# PSE1, Importin subunit beta-3, Saccharomyces cerevisiae

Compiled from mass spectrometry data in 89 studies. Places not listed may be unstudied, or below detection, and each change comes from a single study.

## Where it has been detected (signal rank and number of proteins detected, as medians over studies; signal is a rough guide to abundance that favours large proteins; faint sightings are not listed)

* cultured cells — #850 of 3100 (77 studies, middle half 640 to 1100)
* meiotic cells — #1300 of 2600 (1 study)
* colonies — #1400 of 2500 (1 study)

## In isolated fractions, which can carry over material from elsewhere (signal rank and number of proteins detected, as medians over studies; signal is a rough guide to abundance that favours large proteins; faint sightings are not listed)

* cultured cells, ribosomes — #170 of 1900 (1 study)
* cultured cells, cytosol — #540 of 2600 (1 study)
* cultured cells, ER membranes, Rtn1 immunoisolation — #530 of 2300 (1 study)
* cultured cells, ER membranes, Elo3 immunoisolation — #540 of 2100 (1 study)
* cultured cells, chromatin — #790 of 4300 (2 studies, 640 to 940)
* cultured cells, soluble fraction — #630 of 2700 (2 studies, 600 to 660)
* cultured cells, carbonate-washed membranes — #720 of 2900 (1 study)
* cultured cells, insoluble fraction — #740 of 3000 (2 studies, 700 to 780)
* cultured cells, 6,000 g pellet — #1100 of 4000 (1 study)
* cultured cells, crude membranes — #1000 of 3500 (1 study)

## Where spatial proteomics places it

* cytosol — yeast cells

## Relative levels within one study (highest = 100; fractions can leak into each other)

* fractions of cultured cells: whole 100, carbonate-washed membranes 76, ER membranes, Rtn1 immunoisolation 68, crude membranes 50
* fractions of cultured cells: cytosol 100, 6,000 g pellet 60, 3,000 g pellet 56, 1,000 g pellet 45, down to 78,000 g pellet 5

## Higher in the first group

* 42 °C for 60 min vs 25 °C, Hsf1-depleted Msn2/4-deleted cells, in Saccharomyces cerevisiae cells: 1.9× (n=3)
* 2 h recovery vs YPE growth, wild type, in Saccharomyces cerevisiae cells: 1.6× (n=3)
* desiccated and rehydrated soluble fraction vs total lysate, in clarified lysate of Saccharomyces cerevisiae BY4742 cells from log-phase culture: 1.6× (n=3)
* 37 °C vs 23 °C in wild type, in mitochondria isolated from Saccharomyces cerevisiae YPH499 cells: 1.7× (n=4)
* strain YSy764 vs wild-type BY4741, both in SC medium, in Saccharomyces cerevisiae cells: 2.7× (n=3)
* strain YSy764 vs wild-type BY4741, both in SCG medium, in Saccharomyces cerevisiae cells: 2.1× (n=3)

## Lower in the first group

* 10 mM 3-AT (15 min) vs untreated, monosome fraction, in sucrose gradient fractions of formaldehyde-crosslinked cytoplasmic extracts from Saccharomyces cerevisiae BY4741 cells: 3.3× (n=4)

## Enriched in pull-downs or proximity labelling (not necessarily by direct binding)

* GFP-Sgt1 pull-down vs GFP alone, after heat shock at 42 °C for 30 min, in anti-GFP pull-downs from Saccharomyces cerevisiae cells expressing GFP or GFP-Sgt1: 2× (n=4)
* wild-type uS5-FTP pull-down vs FTP alone, in FTP affinity purifications from Saccharomyces cerevisiae cells: quantified only in uS5 wild type (n=4)
* His-Hsc82 pull-down vs untagged strain pull-down, in cobalt-affinity pull-downs from UV-irradiated Saccharomyces cerevisiae W303 cells: 2.9× (n=3)
* V5-Pdr3 pull-down vs untagged control, both under import stress, in anti-V5 pull-downs of V5-Pdr3 from W303 yeast cells vs anti-V5 pull-downs from W303 yeast cells (no V5 tag control): quantified only in import stress (n=2)
* Tom6 wild-type trap-peptide pull-down vs cysteine-blocked control beads, in pull-downs with peptide-coupled SulfoLink beads from cytosolic fractions of Saccharomyces cerevisiae grown on glycerol medium: 2.9× (n=3)

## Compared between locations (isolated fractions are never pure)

* pellet vs supernatant fraction, unstressed, in high-speed sedimentation fractions of cross-linked lysate of Saccharomyces cerevisiae cells expressing Myc-tagged Tpk3: 3.7× higher (n=3)
* Elo3-isolated ER membranes vs whole cell lysate, in Saccharomyces cerevisiae cells expressing Elo3 bait grown in SCD complete medium: 1.4× higher (n=3)
* Rtn1-isolated ER membranes vs whole cell lysate, in Saccharomyces cerevisiae cells expressing Rtn1 bait grown in SCD complete medium: 1.3× higher (n=3)